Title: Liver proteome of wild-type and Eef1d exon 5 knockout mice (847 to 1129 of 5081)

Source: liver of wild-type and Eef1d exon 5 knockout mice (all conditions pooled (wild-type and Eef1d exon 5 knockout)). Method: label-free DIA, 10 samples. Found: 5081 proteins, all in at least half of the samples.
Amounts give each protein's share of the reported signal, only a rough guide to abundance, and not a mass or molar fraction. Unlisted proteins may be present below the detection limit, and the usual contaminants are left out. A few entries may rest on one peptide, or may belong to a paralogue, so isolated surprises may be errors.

847. Sec23a, Protein transport protein Sec23A — 150 ppm
848. Egfr, Epidermal growth factor receptor — 150 ppm
849. Ndufc2, NADH dehydrogenase [ubiquinone] 1 subunit C2 — 150 ppm
850. Psmd9, 26S proteasome non-ATPase regulatory subunit 9 — 150 ppm
851. Pitpna, Phosphatidylinositol transfer protein alpha isoform — 150 ppm
852. Pcyox1, Prenylcysteine oxidase 1 — 150 ppm
853. Slc25a12, Electrogenic aspartate/glutamate antiporter SLC25A12, mitochondrial — 150 ppm
854. Cand1, Cullin-associated NEDD8-dissociated protein 1 — 150 ppm
855. Elob, Elongin-B — 150 ppm
856. Lmna, Prelamin-A/C — 150 ppm
857. Fkbp4, Peptidyl-prolyl cis-trans isomerase FKBP4 — 150 ppm
858. Glod4, Glyoxalase domain-containing protein 4 — 150 ppm
859. Pter, N-acetyltaurine hydrolase — 150 ppm
860. Sec24a, Protein transport protein Sec24A — 150 ppm
861. Abcb11, Bile salt export pump — 150 ppm
862. Nsdhl, Sterol-4-alpha-carboxylate 3-dehydrogenase, decarboxylating — 150 ppm
863. Arcn1, Coatomer subunit delta — 150 ppm
864. Vcl, Vinculin — 150 ppm
865. Scrn2, Secernin-2 — 150 ppm
866. Cpt1a, Carnitine O-palmitoyltransferase 1, liver isoform — 150 ppm
867. Dad1, Dolichyl-diphosphooligosaccharide--protein glycosyltransferase subunit DAD1 — 150 ppm
868. Bzw1, eIF5-mimic protein 2 — 150 ppm
869. Eif3a, Eukaryotic translation initiation factor 3 subunit A — 150 ppm
870. Cct5, T-complex protein 1 subunit epsilon — 150 ppm
871. Rad23b, UV excision repair protein RAD23 homolog B — 150 ppm
872. Arpc2, Actin-related protein 2/3 complex subunit 2 — 150 ppm
873. Gckr, Glucokinase regulatory protein — 150 ppm
874. Slc25a22, Mitochondrial glutamate carrier 1 — 150 ppm
875. Chchd3, MICOS complex subunit Mic19 — 150 ppm
876. Os9, Protein OS-9 — 140 ppm
877. Atp5f1d, ATP synthase F(1) complex subunit delta, mitochondrial — 140 ppm
878. Asgr1, Asialoglycoprotein receptor 1 — 140 ppm
879. Suox, Sulfite oxidase, mitochondrial — 140 ppm
880. Psma6, Proteasome subunit alpha type-6 — 140 ppm
881. Mettl26, Methyltransferase-like 26 — 140 ppm
882. Mtnd1, NADH-ubiquinone oxidoreductase chain 1 — 140 ppm
883. Trap1, Heat shock protein 75 kDa, mitochondrial — 140 ppm
884. Hdgf, Hepatoma-derived growth factor — 140 ppm
885. Fxyd1, Phospholemman — 140 ppm
886. Trmt112, Multifunctional methyltransferase subunit TRM112-like protein — 140 ppm
887. Hmgb1, High mobility group protein B1 — 140 ppm
888. Wars2, Tryptophan--tRNA ligase, mitochondrial — 140 ppm, detected in 9 of 10
889. Derl1, Derlin-1 — 140 ppm
890. Caprin1, Caprin-1 — 140 ppm
891. Psmd12, 26S proteasome non-ATPase regulatory subunit 12 — 140 ppm
892. Dnpep, Aspartyl aminopeptidase — 140 ppm
893. Eif3e, Eukaryotic translation initiation factor 3 subunit E — 140 ppm
894. Agpat2, 1-acyl-sn-glycerol-3-phosphate acyltransferase beta — 140 ppm
895. Psma2, Proteasome subunit alpha type-2 — 140 ppm
896. Tmem135, Transmembrane protein 135 — 140 ppm
897. Gss, Glutathione synthetase — 140 ppm
898. Baat, Bile acid-CoA:amino acid N-acyltransferase — 140 ppm
899. Tmed9, Transmembrane emp24 domain-containing protein 9 — 140 ppm
900. Fgb, Fibrinogen beta chain — 140 ppm
901. Mia3, Transport and Golgi organization protein 1 homolog — 140 ppm
902. Ube2l3, Ubiquitin-conjugating enzyme E2 L3 — 140 ppm
903. Psmd7, 26S proteasome non-ATPase regulatory subunit 7 — 140 ppm
904. Mtor, Serine/threonine-protein kinase mTOR — 140 ppm
905. Dnajc3, DnaJ homolog subfamily C member 3 — 140 ppm
906. Tmem19, Transmembrane protein 19 — 140 ppm
907. Gmppb, Mannose-1-phosphate guanylyltransferase catalytic subunit beta — 140 ppm
908. Tbca, Tubulin-specific chaperone A — 140 ppm
909. Hint1, Adenosine 5'-monophosphoramidase HINT1 — 140 ppm
910. Ywhaq, 14-3-3 protein theta — 140 ppm
911. Aacs, Acetoacetyl-CoA synthetase — 140 ppm
912. Ahsa1, Activator of 90 kDa heat shock protein ATPase homolog 1 — 140 ppm
913. Plekha7, Pleckstrin homology domain-containing family A member 7 — 140 ppm
914. Hars1, Histidine--tRNA ligase, cytoplasmic — 140 ppm
915. Ctsa, Lysosomal protective protein — 140 ppm
916. Ddx5, Probable ATP-dependent RNA helicase DDX5 — 140 ppm
917. Acss2, Acetyl-coenzyme A synthetase, cytoplasmic — 140 ppm
918. Scarb2, Lysosome membrane protein 2 — 140 ppm
919. Tardbp, TAR DNA-binding protein 43 — 140 ppm
920. Cyp3a13, Cytochrome P450 3A13 — 130 ppm
921. Cog1, Conserved oligomeric Golgi complex subunit 1 — 130 ppm
922. Ndufs6, NADH dehydrogenase [ubiquinone] iron-sulfur protein 6, mitochondrial — 130 ppm
923. Zadh2 — 130 ppm
924. Ap1b1, AP-1 complex subunit beta-1 — 130 ppm
925. Apool, MICOS complex subunit Mic27 — 130 ppm
926. Rnh1, Ribonuclease inhibitor — 130 ppm
927. Otub1, Ubiquitin thioesterase OTUB1 — 130 ppm
928. Hnrnpm, Heterogeneous nuclear ribonucleoprotein M — 130 ppm
929. Cdipt, CDP-diacylglycerol--inositol 3-phosphatidyltransferase — 130 ppm
930. Mrpl1, Large ribosomal subunit protein uL1m — 130 ppm
931. Rars1, Arginine--tRNA ligase, cytoplasmic — 130 ppm
932. Mesd, LRP chaperone MESD — 130 ppm
933. Eif2s1, Eukaryotic translation initiation factor 2 subunit 1 — 130 ppm
934. Col4a2, Collagen alpha-2(IV) chain — 130 ppm
935. Psmb2, Proteasome subunit beta type-2 — 130 ppm
936. Sts, Steryl-sulfatase — 130 ppm
937. Rpl37a, Large ribosomal subunit protein eL43 — 130 ppm
938. Strap, Serine-threonine kinase receptor-associated protein — 130 ppm
939. Arl8b, ADP-ribosylation factor-like protein 8B — 130 ppm
940. Mydgf, Myeloid-derived growth factor — 130 ppm
941. Hsd17b2, Estradiol 17-beta-dehydrogenase 2 — 130 ppm
942. Psmd6, 26S proteasome non-ATPase regulatory subunit 6 — 130 ppm
943. Cyp4f14, Leukotriene-B4 omega-hydroxylase 3 — 130 ppm
944. Eif3l, Eukaryotic translation initiation factor 3 subunit L — 130 ppm
945. Cpne3, Copine-3 — 130 ppm
946. Cyp4a12a, Cytochrome P450 4A12A — 130 ppm
947. Atp6v0d1, V-type proton ATPase subunit d 1 — 130 ppm
948. Rpl31, Large ribosomal subunit protein eL31 — 130 ppm
949. Hykk, Hydroxylysine kinase — 130 ppm
950. Tmem109, Voltage-gated monoatomic cation channel TMEM109 — 130 ppm
951. Uso1, General vesicular transport factor p115 — 130 ppm
952. Eif3k, Eukaryotic translation initiation factor 3 subunit K — 130 ppm
953. Cope, Coatomer subunit epsilon — 130 ppm
954. Nedd8, Ubiquitin-like protein NEDD8 — 130 ppm
955. Tpt1, Translationally-controlled tumor protein — 130 ppm
956. Rab5c, Ras-related protein Rab-5C — 130 ppm
957. Pdcd6, Programmed cell death protein 6 — 130 ppm
958. Pmpca, Mitochondrial-processing peptidase subunit alpha — 130 ppm
959. Acacb, Acetyl-CoA carboxylase 2 — 130 ppm
960. Serpinc1, Antithrombin-III — 130 ppm
961. Gpd2, Glycerol-3-phosphate dehydrogenase, mitochondrial — 120 ppm
962. Naga, Alpha-N-acetylgalactosaminidase — 120 ppm
963. Ppp1r7, Protein phosphatase 1 regulatory subunit 7 — 120 ppm
964. Hp, Haptoglobin — 120 ppm
965. Lasp1, LIM and SH3 domain protein 1 — 120 ppm
966. Eps15, Epidermal growth factor receptor substrate 15 — 120 ppm
967. Bpnt1, 3'(2'),5'-bisphosphate nucleotidase 1 — 120 ppm
968. Fdxr, NADPH:adrenodoxin oxidoreductase, mitochondrial — 120 ppm
969. Sdhc, Succinate dehydrogenase cytochrome b560 subunit, mitochondrial — 120 ppm
970. Lmf1, Lipase maturation factor 1 — 120 ppm
971. Psmd3, 26S proteasome non-ATPase regulatory subunit 3 — 120 ppm
972. Ptges2, Prostaglandin E synthase 2 — 120 ppm
973. Nfu1, NFU1 iron-sulfur cluster scaffold homolog, mitochondrial — 120 ppm
974. Pdcd6ip, Programmed cell death 6-interacting protein — 120 ppm
975. Sh3bgrl, Adapter Sh3bgrl — 120 ppm
976. Epb41, Protein 4.1 — 120 ppm
977. Fech, Ferrochelatase, mitochondrial — 120 ppm
978. Eppk1, Epiplakin — 120 ppm
979. Pxmp2, Peroxisomal membrane protein 2 — 120 ppm
980. Dhcr7, 7-dehydrocholesterol reductase — 120 ppm
981. Dpp3, Dipeptidyl peptidase 3 — 120 ppm
982. Etf1, Eukaryotic peptide chain release factor subunit 1 — 120 ppm
983. Anxa2, Annexin A2 — 120 ppm
984. Uba1, Ubiquitin-like modifier-activating enzyme 1 — 120 ppm
985. Psmc5, 26S proteasome regulatory subunit 8 — 120 ppm
986. Rnpep, Aminopeptidase B — 120 ppm
987. Gck, Hexokinase-4 — 120 ppm
988. Cltb, Clathrin light chain B — 120 ppm
989. Dync1h1, Cytoplasmic dynein 1 heavy chain 1 — 120 ppm
990. Hspb8, Heat shock protein beta-8 — 120 ppm
991. Anxa7, Annexin A7 — 120 ppm
992. Hdhd2, Haloacid dehalogenase-like hydrolase domain-containing protein 2 — 120 ppm
993. Gsdmd, Gasdermin-D — 120 ppm
994. Gfus, GDP-L-fucose synthase — 120 ppm
995. A1cf, APOBEC1 complementation factor — 120 ppm
996. Ndufb7, NADH dehydrogenase [ubiquinone] 1 beta subcomplex subunit 7 — 120 ppm
997. Vwa5a, von Willebrand factor A domain-containing protein 5A — 120 ppm
998. Hnrnpl, Heterogeneous nuclear ribonucleoprotein L — 120 ppm
999. Erap1, Endoplasmic reticulum aminopeptidase 1 — 120 ppm
1000. Gc, Vitamin D-binding protein — 120 ppm
1001. Sub1, Activated RNA polymerase II transcriptional coactivator p15 — 120 ppm
1002. Clic4, Chloride intracellular channel protein 4 — 120 ppm
1003. Snx3, Sorting nexin-3 — 120 ppm
1004. Pgd, 6-phosphogluconate dehydrogenase, decarboxylating — 120 ppm
1005. Gmps, GMP synthase [glutamine-hydrolyzing] — 120 ppm
1006. Arhgap35, Rho GTPase-activating protein 35 — 120 ppm
1007. Gch1, GTP cyclohydrolase 1 — 120 ppm
1008. Ap2b1, AP-2 complex subunit beta — 120 ppm
1009. Gne, Bifunctional UDP-N-acetylglucosamine 2-epimerase/N-acetylmannosamine kinase — 120 ppm
1010. Slco1a1, Solute carrier organic anion transporter family member 1A1 — 120 ppm
1011. Eif4a2, Eukaryotic initiation factor 4A-II — 120 ppm
1012. Pmm2, Phosphomannomutase 2 — 120 ppm
1013. Eif4h, Eukaryotic translation initiation factor 4H — 120 ppm
1014. Ube2k, Ubiquitin-conjugating enzyme E2 K — 120 ppm
1015. Hnrnpc, Heterogeneous nuclear ribonucleoproteins C1/C2 — 120 ppm
1016. Cyp3a25, Cytochrome P450 3A25 — 120 ppm
1017. Bag6, Large proline-rich protein BAG6 — 120 ppm
1018. Msra, Mitochondrial peptide methionine sulfoxide reductase — 120 ppm
1019. Deptor, DEP domain-containing mTOR-interacting protein — 120 ppm
1020. Hacd2, Very-long-chain (3R)-3-hydroxyacyl-CoA dehydratase 2 — 120 ppm
1021. Khsrp, Far upstream element-binding protein 2 — 120 ppm
1022. Gdi1, Rab GDP dissociation inhibitor alpha — 120 ppm
1023. Prxl2a, Peroxiredoxin-like 2A — 120 ppm
1024. Tfam, Transcription factor A, mitochondrial — 120 ppm
1025. Cyp2a5, Cytochrome P450 2A5 — 120 ppm
1026. Ctsc, Dipeptidyl peptidase 1 — 120 ppm
1027. Cyc1, Cytochrome c1, heme protein, mitochondrial — 120 ppm
1028. Asgr2, Asialoglycoprotein receptor 2 — 120 ppm
1029. Upb1, Beta-ureidopropionase — 120 ppm
1030. Gsr, Glutathione reductase, mitochondrial — 110 ppm
1031. Ldhb, L-lactate dehydrogenase B chain — 110 ppm
1032. Sars1, Serine--tRNA ligase, cytoplasmic — 110 ppm
1033. Kars1, Lysine--tRNA ligase — 110 ppm
1034. Ranbp1, Ran-specific GTPase-activating protein — 110 ppm
1035. Dhx9, ATP-dependent RNA helicase A — 110 ppm
1036. Mlycd, Malonyl-CoA decarboxylase, mitochondrial — 110 ppm
1037. Apeh, Acylamino-acid-releasing enzyme — 110 ppm
1038. Snu13, NHP2-like protein 1 — 110 ppm
1039. Erp29, Endoplasmic reticulum resident protein 29 — 110 ppm
1040. Iah1, Isoamyl acetate-hydrolyzing esterase 1 homolog — 110 ppm
1041. Qars1, Glutamine--tRNA ligase — 110 ppm
1042. Iars2, Isoleucine--tRNA ligase, mitochondrial — 110 ppm
1043. Psme2, Proteasome activator complex subunit 2 — 110 ppm
1044. Entpd5, Ectonucleoside triphosphate diphosphohydrolase 5 — 110 ppm
1045. Cdc42, Cell division control protein 42 homolog — 110 ppm
1046. Glrx3, Glutaredoxin-3 — 110 ppm
1047. Mecr, Enoyl-[acyl-carrier-protein] reductase, mitochondrial — 110 ppm
1048. Naxd, ATP-dependent (S)-NAD(P)H-hydrate dehydratase — 110 ppm
1049. Rmdn3, Regulator of microtubule dynamics protein 3 — 110 ppm
1050. Ap3d1, AP-3 complex subunit delta-1 — 110 ppm
1051. Tpd52l2, Tumor protein D54 — 110 ppm
1052. Scd1, Acyl-CoA desaturase 1 — 110 ppm
1053. Pfdn1, Prefoldin subunit 1 — 110 ppm
1054. Atad3 — 110 ppm
1055. Gldc, Glycine dehydrogenase (decarboxylating), mitochondrial — 110 ppm
1056. Azgp1, Zinc-alpha-2-glycoprotein — 110 ppm
1057. Clu, Clusterin — 110 ppm
1058. Prep, Prolyl endopeptidase — 110 ppm
1059. Mtrex, Exosome RNA helicase MTR4 — 110 ppm
1060. Serbp1, SERPINE1 mRNA-binding protein 1 — 110 ppm
1061. Gale, UDP-glucose 4-epimerase — 110 ppm
1062. Sptbn1, Spectrin beta chain, non-erythrocytic 1 — 110 ppm
1063. Mvp, Major vault protein — 110 ppm
1064. Ndufa5, NADH dehydrogenase [ubiquinone] 1 alpha subcomplex subunit 5 — 110 ppm
1065. Anxa11, Annexin A11 — 110 ppm
1066. Psmc2, 26S proteasome regulatory subunit 7 — 110 ppm
1067. Lpcat3, Lysophospholipid acyltransferase 5 — 110 ppm
1068. Npepps, Puromycin-sensitive aminopeptidase — 110 ppm
1069. Mocs3, Adenylyltransferase and sulfurtransferase MOCS3 — 110 ppm
1070. Spcs3, Signal peptidase complex subunit 3 — 110 ppm
1071. Gnpnat1, Glucosamine 6-phosphate N-acetyltransferase — 110 ppm
1072. Lta4h, Leukotriene A-4 hydrolase — 110 ppm
1073. Snx2, Sorting nexin-2 — 110 ppm
1074. Cisd2, CDGSH iron-sulfur domain-containing protein 2 — 110 ppm
1075. Psmb4, Proteasome subunit beta type-4 — 110 ppm
1076. Fkbp8, Peptidyl-prolyl cis-trans isomerase FKBP8 — 110 ppm
1077. Tpp2, Tripeptidyl-peptidase 2 — 110 ppm
1078. Chpt1, Cholinephosphotransferase 1 — 110 ppm
1079. Sfpq, Splicing factor, proline- and glutamine-rich — 110 ppm
1080. Slco1b2, Solute carrier organic anion transporter family member 1B2 — 110 ppm
1081. Eif4b, Eukaryotic translation initiation factor 4B — 110 ppm
1082. Ide, Insulin-degrading enzyme — 110 ppm
1083. Fus, RNA-binding protein FUS — 110 ppm
1084. Wdr18, WD repeat-containing protein 18 — 110 ppm
1085. Vars1, Valine--tRNA ligase — 110 ppm
1086. Ddx1, ATP-dependent RNA helicase DDX1 — 110 ppm
1087. Acmsd, 2-amino-3-carboxymuconate-6-semialdehyde decarboxylase — 110 ppm
1088. Parp9, Protein mono-ADP-ribosyltransferase PARP9 — 110 ppm
1089. Eif4g2, Eukaryotic translation initiation factor 4 gamma 2 — 110 ppm
1090. Myg1, MYG1 exonuclease — 110 ppm
1091. Cfl2, Cofilin-2 — 100 ppm
1092. Lonp2, Lon protease homolog 2, peroxisomal — 100 ppm
1093. Them4, Acyl-coenzyme A thioesterase THEM4 — 100 ppm
1094. Sbds, Ribosome maturation protein SBDS — 100 ppm
1095. Rangap1, Ran GTPase-activating protein 1 — 100 ppm
1096. Hpx, Hemopexin — 100 ppm
1097. Snrpd2, Small nuclear ribonucleoprotein Sm D2 — 100 ppm
1098. Abcg2, Broad substrate specificity ATP-binding cassette transporter ABCG2 — 100 ppm
1099. Txndc17, Thioredoxin domain-containing protein 17 — 100 ppm
1100. Lpp, Lipoma-preferred partner homolog — 100 ppm
1101. Nup155, Nuclear pore complex protein Nup155 — 100 ppm
1102. Anxa4, Annexin A4 — 100 ppm
1103. Park7, Parkinson disease protein 7 homolog — 100 ppm
1104. Ola1, Obg-like ATPase 1 — 100 ppm
1105. Fabp2, Fatty acid-binding protein, intestinal — 100 ppm
1106. Eva1a, Protein eva-1 homolog A — 100 ppm
1107. Preb, Guanine nucleotide-exchange factor SEC12 — 100 ppm
1108. Clta, Clathrin light chain A — 100 ppm
1109. Jpt2, Jupiter microtubule associated homolog 2 — 100 ppm
1110. Ociad1, OCIA domain-containing protein 1 — 100 ppm
1111. Actn1, Alpha-actinin-1 — 100 ppm
1112. Uggt1, UDP-glucose:glycoprotein glucosyltransferase 1 — 100 ppm
1113. Psmd11, 26S proteasome non-ATPase regulatory subunit 11 — 100 ppm
1114. Ptgr2, Prostaglandin reductase 2 — 100 ppm
1115. Nudc, Nuclear migration protein nudC — 100 ppm
1116. Psmb8, Proteasome subunit beta type-8 — 100 ppm
1117. Hspg2, Basement membrane-specific heparan sulfate proteoglycan core protein — 100 ppm
1118. Scrn3, Secernin-3 — 100 ppm
1119. Tjp1, Tight junction protein 1 — 100 ppm
1120. Acad9, Complex I assembly factor ACAD9, mitochondrial — 100 ppm
1121. Banf1, Barrier-to-autointegration factor — 100 ppm
1122. Cutc, Copper homeostasis protein cutC homolog — 100 ppm
1123. Nif3l1, NIF3-like protein 1 — 100 ppm
1124. Sec63, Translocation protein SEC63 homolog — 100 ppm
1125. Psmd1, 26S proteasome non-ATPase regulatory subunit 1 — 100 ppm
1126. Ptges3, Prostaglandin E synthase 3 — 99 ppm
1127. Adhfe1, Hydroxyacid-oxoacid transhydrogenase, mitochondrial — 99 ppm
1128. Acot1, Acyl-coenzyme A thioesterase 1 — 99 ppm
1129. Mbl2, Mannose-binding protein C — 99 ppm